== PA3952 (DUF2076 domain-containing protein) in Pseudomonas aeruginosa [Q9HX64] ==

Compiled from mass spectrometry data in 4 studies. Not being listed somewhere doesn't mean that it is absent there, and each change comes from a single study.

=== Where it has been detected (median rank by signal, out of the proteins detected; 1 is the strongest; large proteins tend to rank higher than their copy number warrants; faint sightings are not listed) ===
• cultured cells; #2400 of 3800 (4 studies, 1400 to 2600)

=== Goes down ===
• Pseudomonas aeruginosa PAO1 cells | 10 µM D3 vs DMSO | 1.9-fold (n=4)

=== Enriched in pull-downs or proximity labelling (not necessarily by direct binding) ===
• streptavidin enrichments of D3 probe-labelled proteins from Pseudomonas aeruginosa PAO1 cells | 50 µM D3 probe enrichment vs DMSO | quantified only in D3 50 µM (n=4)